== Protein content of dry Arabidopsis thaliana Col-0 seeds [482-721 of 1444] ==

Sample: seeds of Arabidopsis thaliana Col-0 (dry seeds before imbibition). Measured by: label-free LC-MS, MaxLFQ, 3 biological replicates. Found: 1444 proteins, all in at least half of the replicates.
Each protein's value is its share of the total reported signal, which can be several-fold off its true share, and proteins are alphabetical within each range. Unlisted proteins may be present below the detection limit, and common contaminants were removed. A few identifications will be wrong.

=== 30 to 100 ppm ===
gene_name,accession,protein
ACX3,P0CZ23,"Acyl-coenzyme A oxidase 3, peroxisomal"
ADK2,Q9LZG0,Adenosine kinase 2
AGAL1,Q9FT97,Alpha-galactosidase 1
AGO4,Q9ZVD5,Protein argonaute 4
AIG2B,Q9MBH2,Protein AIG2 B
AIR12,Q94BT2,Auxin-induced in root cultures protein 12
ALDH10A8,Q9S795,"Aminoaldehyde dehydrogenase ALDH10A8, chloroplastic"
ALDH12A1,Q8VZC3,"Delta-1-pyrroline-5-carboxylate dehydrogenase 12A1, mitochondrial"
APP1,F4JQH3,Aminopeptidase P1
ASP3,P46644,"Aspartate aminotransferase 3, chloroplastic"
At1g07040,Q9LMJ7,"2-oxoadipate dioxygenase/decarboxylase, chloroplastic"
At1g07750,Q9LQQ3,At1g07750/F24B9_13
At1g09620,F4I116,"Leucine--tRNA ligase, cytoplasmic"
At1g24735,F4IAT5,S-adenosyl-L-methionine-dependent methyltransferases superfamily protein
AT1G27450,F4HSX1,"Adenine phosphoribosyltransferase 1, chloroplastic"
AT1G35160,F4HWQ5,14-3-3-like protein GF14 phi
At1g47710,Q9S7T8,Serpin-ZX
At1g62640,P49243,"Beta-ketoacyl-[acyl-carrier-protein] synthase III, chloroplastic"
At2g15010,Q8VZK8,Probable thionin-2.3
At2g19940,Q93Z70,"Probable N-acetyl-gamma-glutamyl-phosphate reductase, chloroplastic"
At2g21250,F4IGK5,NAD(P)-linked oxidoreductase superfamily protein
AT2G25890,Q494N8,Oleosin
AT2G29300,F4IKL5,Tropinone reductase homolog At2g29300
At2g31390,Q9SID0,Probable fructokinase-1
At2g32520,O80889,Alpha/beta-Hydrolases superfamily protein
At2g34040,F4IGU7,Apoptosis inhibitory protein 5 (API5)
At2g44310,O64866,Calcium-binding EF-hand family protein
At3g03320,Q9SRN6,At3g03320
AT3G05190,A0A178VG19,Branched-chain-amino-acid aminotransferase-like protein 1
AT3G11400,Q9SSJ0,Eukaryotic translation initiation factor 3 subunit G
At3g11710,Q9ZPI1,"Lysine--tRNA ligase, cytoplasmic"
AT3G12203,A0A1I9LS92,Serine carboxypeptidase-like 17
At3g12800,Q9LTV6,"Peroxisomal 2,4-dienoyl-CoA reductase [(3E)-enoyl-CoA-producing]"
At3g15090,Q9LK96,AT3g15090/K15M2_24
AT3G15640,A8MRD7,"Cytochrome c oxidase subunit 5b-1, mitochondrial"
AT3G23490,A0A1I9LTP8,Cyanate hydratase
AT3G25230,B3H746,Peptidyl-prolyl cis-trans isomerase FKBP62
AT3G26060,A0A1I9LR27,"Peroxiredoxin Q, chloroplastic"
AT3G27300,A0A1I9LLZ7,"Glucose-6-phosphate 1-dehydrogenase, cytoplasmic isoform 1"
AT3G27430,F4IWI5,Proteasome subunit beta type
At3g46030,Q9LZT0,Histone H2B.7
AT3G52990,Q94KE3,Pyruvate kinase
At3g58610,Q05758,"Ketol-acid reductoisomerase, chloroplastic"
AT3G62120,A0A1I9LNS4,Class II aaRS and biotin synthetases superfamily protein
At4g02360,O81297,T14P8.17
AT4G14710,B3H6E4,"1,2-dihydroxy-3-keto-5-methylthiopentene dioxygenase"
AT4G19410,F4JT64,Pectin acetylesterase 7
At4g22670,Q93YR3,FAM10 family protein At4g22670
At4g27450,Q93V62,AT4g27450/F27G19_50
At4g28440,O49453,Uncharacterized protein At4g28440
At5g05010,Q93Y22,Coatomer subunit delta
AT5G08570,Q9FNN1,Pyruvate kinase
At5g11680,Q9LYG2,Classical AGP protein
AT5G27640,F4K4D5,Eukaryotic translation initiation factor 3 subunit B
AT5G34940,F4JWV6,Heparanase-like protein 3
AT5G35360,F4JYE0,"Biotin carboxylase, chloroplastic"
At5g55070,Q9FLQ4,"Dihydrolipoyllysine-residue succinyltransferase component of 2-oxoglutarate dehydrogenase complex 1, mitochondrial"
At5g61510,A1L4Y4,Probable quinone oxidoreductase
ATHA2-1,Q9C6U3,Uncharacterized protein T8G24.2
ATJ3,Q94AW8,Chaperone protein dnaJ 3
BGLC3,Q0WNW0,Glycosyl hydrolase family protein
BGLU23,Q9SR37,Beta-glucosidase 23
BPA1,Q9LFD5,Binding partner of ACD11 1
BTF3,Q9SMW7,Basic transcription factor 3
CAR7,Q9SSL1,Protein C2-DOMAIN ABA-RELATED 7
CBP1,Q9ZV34,At2g28790
CBR2,P83291,NADH-cytochrome b5 reductase-like protein
CBSX3,Q9LEV3,"CBS domain-containing protein CBSX3, mitochondrial"
CCOAOMT1,O49499,Caffeoyl-CoA O-methyltransferase 1
CCT1,P28769,T-complex protein 1 subunit alpha
CCT3,Q84WV1,T-complex protein 1 subunit gamma
CCT4,Q9LV21,T-complex protein 1 subunit delta
CCT5,O04450,T-complex protein 1 subunit epsilon
CHC1,Q0WNJ6,Clathrin heavy chain 1
CLPP5,Q9S834,"ATP-dependent Clp protease proteolytic subunit 5, chloroplastic"
CPN10,P34893,"10 kDa chaperonin, mitochondrial"
CXE12,Q9SMN0,Probable carboxylesterase 12
CYFBP,Q9MA79,"Fructose-1,6-bisphosphatase, cytosolic"
CYS5,Q41916,Cysteine proteinase inhibitor 5
DAP1,Q9LST0,AT5g60160/f15l12_20
DHAR3,Q8LE52,"Glutathione S-transferase DHAR3, chloroplastic"
DJ1A,Q9FPF0,Protein DJ-1 homolog A
DNAJ,Q9SIL3,At2g20560/T13C7.15
DRT112,P42699,"Plastocyanin major isoform, chloroplastic"
EBM,Q75W54,Mannosylglycoprotein endo-beta-mannosidase
EIF2B,Q41969,Eukaryotic translation initiation factor 2 subunit beta
EMB2360,P42770,"Glutathione reductase, chloroplastic"
F17F16.3,Q9FWR1,F17F16.3 protein
F26K9_160,Q9LZJ2,AT3g62730/F26K9_160
FES1A,Q84J81,Fes1A
FSD1,P21276,"Superoxide dismutase [Fe] 1, chloroplastic"
GAPC2,Q9FX54,"Glyceraldehyde-3-phosphate dehydrogenase GAPC2, cytosolic"
GDCST,O65396,"Aminomethyltransferase, mitochondrial"
GDH2,Q38946,Glutamate dehydrogenase 2
GDPDL4,Q9FJ62,Glycerophosphodiester phosphodiesterase GDPDL4
GSTF3,Q9SLM6,Glutathione S-transferase F3
GSTU16,Q9XIF8,Glutathione S-transferase U16
HACL,Q9LF46,2-hydroxyacyl-CoA lyase
HEXO1,A7WM73,Beta-hexosaminidase 1
HOP2,Q5XEP2,Hsp70-Hsp90 organizing protein 2
HPR2,Q9CA90,Glyoxylate/hydroxypyruvate reductase A HPR2
IMDH3,Q9SA14,"3-isopropylmalate dehydrogenase 3, chloroplastic"
IMPA1,Q96321,Importin subunit alpha-1
IPP2,Q42553,"Isopentenyl-diphosphate Delta-isomerase II, chloroplastic"
KAB1,O23016,Probable voltage-gated potassium channel subunit beta
LEA26,O80576,At2g44060
LFNR1,Q9FKW6,"Ferredoxin--NADP reductase, leaf isozyme 1, chloroplastic"
LGALDH,O81884,L-galactose dehydrogenase
MBD10,Q9XI36,Methyl-CpG-binding domain-containing protein 10
MDB19.5,Q94JY3,Alpha/beta-Hydrolases superfamily protein
MP3,Q9SK39,Probable steroid-binding protein 3
MPL12.1,Q9FL37,At5g46230
MPPbeta,Q42290,"Probable mitochondrial-processing peptidase subunit beta, mitochondrial"
MRSA2,Q9LY15,Peptide methionine sulfoxide reductase A2
NIT2,P32962,Nitrilase 2
NLP3,Q8RUF8,"Omega-amidase, chloroplastic"
NTF2B,Q9C7F5,Nuclear transport factor 2B
NUCL1,Q9FVQ1,Nucleolin 1
OASB,P47999,"Cysteine synthase, chloroplastic/chromoplastic"
PAB4,O22173,Polyadenylate-binding protein 4
PAB8,Q9FXA2,Polyadenylate-binding protein 8
PBC1,Q9XI05,Proteasome subunit beta type-3-A
PBD2,O24633,Proteasome subunit beta type-2-B
PBG1,Q7DLR9,Proteasome subunit beta type-4
PDH2,Q38799,"Pyruvate dehydrogenase E1 component subunit beta-1, mitochondrial"
PDIL1-6,Q66GQ3,Protein disulfide isomerase-like 1-6
PDIL2-3,O48773,Protein disulfide-isomerase 2-3
PGD1,Q9SH69,"6-phosphogluconate dehydrogenase, decarboxylating 1, chloroplastic"
PGD2,Q9FWA3,"6-phosphogluconate dehydrogenase, decarboxylating 2"
PGIC,P34795,"Glucose-6-phosphate isomerase, cytosolic"
PGL3,Q84WW2,"6-phosphogluconolactonase 3, chloroplastic"
PGM1,O04499,"2,3-bisphosphoglycerate-independent phosphoglycerate mutase 1"
PREP1,Q9LJL3,"Presequence protease 1, chloroplastic/mitochondrial"
PSAT1,Q96255,"Phosphoserine aminotransferase 1, chloroplastic"
RABD2C,Q9SEH3,Ras-related protein RABD2c
RABG3F,Q9LS94,Ras-related protein RABG3f
RAT5,Q9LD28,Histone H2A.6
RD2,Q9SIJ8,Adenine nucleotide alpha hydrolases-like superfamily protein
RGP2,Q9LFW1,UDP-arabinopyranose mutase 2
RGP5,Q9FFD2,Probable UDP-arabinopyranose mutase 5
RPE,Q9SAU2,"Ribulose-5-phosphate-3-epimerase, chloroplastic"
RPI3,Q9S726,"Probable ribose-5-phosphate isomerase 3, chloroplastic"
RPL13AB,Q9LRX8,Large ribosomal subunit protein uL13y
RPL28C,Q9M0E2,Large ribosomal subunit protein eL28y
RPL30B,Q8VZ19,Large ribosomal subunit protein eL30y
RPL31B,Q9STR1,Large ribosomal subunit protein eL31y
RPL36B,Q9M352,Large ribosomal subunit protein eL36y
RPL37AC,Q8RXU5,Large ribosomal subunit protein eL43y
RPL38A,O22860,Large ribosomal subunit protein eL38z/eL38y
RPL7AB,Q9LZH9,Large ribosomal subunit protein eL8y
RPN11,Q9LT08,26S proteasome non-ATPase regulatory subunit 14 homolog
RPN12A,Q9SGW3,26S proteasome non-ATPase regulatory subunit 8 homolog A
RPN2A,O48844,26S proteasome non-ATPase regulatory subunit 1 homolog A
RPN7,Q93Y35,26S proteasome non-ATPase regulatory subunit 6 homolog
RPN8A,O24412,26S proteasome non-ATPase regulatory subunit 7 homolog A
RPP1C,Q8LEQ0,Large ribosomal subunit protein P1y
RPS12C,Q9SKZ3,Small ribosomal subunit protein eS12y
RPS19C,Q9FNP8,Small ribosomal subunit protein eS19x
RPS24B,Q8LC83,Small ribosomal subunit protein eS24y
RPS26C,Q9LYK9,Small ribosomal subunit protein eS26x
RPS28C,P34789,Small ribosomal subunit protein eS28x
RPT2A,Q9SZD4,26S proteasome regulatory subunit 4 homolog A
RPT4B,Q9MAK9,26S proteasome regulatory subunit S10B homolog B
SEH,Q42566,soluble epoxide hydrolase
SIR,Q9LZ66,"Assimilatory sulfite reductase (ferredoxin), chloroplastic"
SPDSYN1,Q9ZUB3,Spermidine synthase 1
SYNC1,Q9SW96,"Asparagine--tRNA ligase, cytoplasmic 1"
T19K24.17,O48588,Molybdenum cofactor sulfurase family protein
TIF3A1,Q9LD55,Eukaryotic translation initiation factor 3 subunit A
TIF3D1,P56820,Eukaryotic translation initiation factor 3 subunit D
TIF3F1,O04202,Eukaryotic translation initiation factor 3 subunit F
TIF3I1,Q38884,Eukaryotic translation initiation factor 3 subunit I
TRXM2,Q9SEU8,"Thioredoxin M2, chloroplastic"
TS1,Q9S7B5,"Threonine synthase 1, chloroplastic"
TUBB4,P24636,Tubulin beta-4 chain
UAH,Q8VXY9,Ureidoglycolate hydrolase
UBA1,P93028,Ubiquitin-activating enzyme E1 1
UEV1D,Q9SVD7,Ubiquitin-conjugating enzyme E2 variant 1D
UGE1,Q42605,Bifunctional UDP-glucose 4-epimerase and UDP-xylose 4-epimerase 1
UVR8,Q9FN03,Ultraviolet-B receptor UVR8
UXS3,Q9FIE8,UDP-glucuronic acid decarboxylase 3
VDAC2,Q9FJX3,Mitochondrial outer membrane protein porin 2
VHA-C,Q9SDS7,V-type proton ATPase subunit C
VSR1,P93026,Vacuolar-sorting receptor 1

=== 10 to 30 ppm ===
gene_name,accession,name
ACLA-1,Q9SGY2,ATP-citrate synthase alpha chain protein 1
AED3,O04496,Aspartyl protease AED3
AILP1,Q94BR2,Aluminum induced protein with YGL and LRDR motifs
ANN1,Q9SYT0,Annexin D1
AOP3,Q9ZTA1,2-oxoglutarate-dependent dioxygenase AOP3
At2g25280,Q9SIR5,AmmeMemoRadiSam system protein B
At2g25970,O82762,F17H15.1/F17H15.1
At2g40290,A2RVK1,At2g40290
At2g44050,O80575,"6,7-dimethyl-8-ribityllumazine synthase, chloroplastic"
AT3G02520,A0A178VJ06,14-3-3-like protein GF14 nu
AT3G17210,A0A178VKB6,Probable protein Pop3
AT3G17940,Q9LVH6,Aldose 1-epimerase
At4g09670,Q9SZ83,Uncharacterized oxidoreductase At4g09670
AT4G27960,F4JKF3,Ubiquitin-conjugating enzyme E2 10
AT5G02870,F4KDU5,60S ribosomal protein L4-2
At5g19440,Q29Q34,At5g19440
At5g47030,Q96252,"ATP synthase subunit delta', mitochondrial"
At5g66530,Q9FJY6,glucose-6-phosphate 1-epimerase
CBSX1,O23193,"CBS domain-containing protein CBSX1, chloroplastic"
CCT6A,Q9M888,T-complex protein 1 subunit zeta 1
CFBP1,P25851,"Fructose-1,6-bisphosphatase 1, chloroplastic"
CSP1,O65639,Cold shock protein 1
EIF(ISO)4G1,Q93ZT6,Eukaryotic translation initiation factor isoform 4G-1
EMB3147,Q8RU07,EMBRYO DEFECTIVE 3147
ENODL2,Q9T076,Early nodulin-like protein 2
HSP70-7,Q9LTX9,"Heat shock 70 kDa protein 7, chloroplastic"
KAS2,Q9C9P4,"3-oxoacyl-[acyl-carrier-protein] synthase II, chloroplastic"
LEA14,O03983,Probable desiccation-related protein LEA14
MDH2,P57106,"Malate dehydrogenase 2, cytoplasmic"
MSJ1.9,Q8LDF2,2-nitropropane dioxygenase-like protein
NAGLU,Q9FNA3,Alpha-N-acetylglucosaminidase
NTF2,Q9FME2,Nuclear transport factor 2
PDX13,Q8L940,Pyridoxal 5'-phosphate synthase subunit PDX1.3
PGI1,Q8H103,"Glucose-6-phosphate isomerase 1, chloroplastic"
PNSL5,Q9ASS6,"Photosynthetic NDH subunit of lumenal location 5, chloroplastic"
PRF1,Q42449,Profilin-1
PURA,Q96529,"Adenylosuccinate synthetase, chloroplastic"
PV42A,Q9XI37,SNF1-related protein kinase regulatory subunit gamma-like PV42a
PYRE-F,Q42586,Uridine 5'-monophosphate synthase
RANBP1A,Q9LMK7,Ran-binding protein 1 homolog a
RH38,Q93ZG7,DEAD-box ATP-dependent RNA helicase 38
RPL10AB,P59230,Large ribosomal subunit protein uL1y
RPL34B,Q9FE65,Large ribosomal subunit protein eL34y
RPN10,P55034,26S proteasome non-ATPase regulatory subunit 4 homolog
RPN6,Q9LP45,26S proteasome non-ATPase regulatory subunit 11 homolog
RPS15D,Q9FY64,Small ribosomal subunit protein uS19x
RPS5B,P51427,Small ribosomal subunit protein uS7y
RPT1A,Q9SSB5,26S proteasome regulatory subunit 7 homolog A
SAR1B,Q01474,Small COPII coat GTPase SAR1B
SCPL49,P32826,Serine carboxypeptidase-like 49
SDRA,Q9S9W2,Short-chain dehydrogenase/reductase SDRA
SHM3,Q94JQ3,"Serine hydroxymethyltransferase 3, chloroplastic"
SRK2B,Q9C958,Serine/threonine-protein kinase SRK2B
TIF3C1,O49160,Eukaryotic translation initiation factor 3 subunit C
TIF4A-2,P41377,Eukaryotic initiation factor 4A-2
UGT72D1,Q9ZU72,UDP-glycosyltransferase 72D1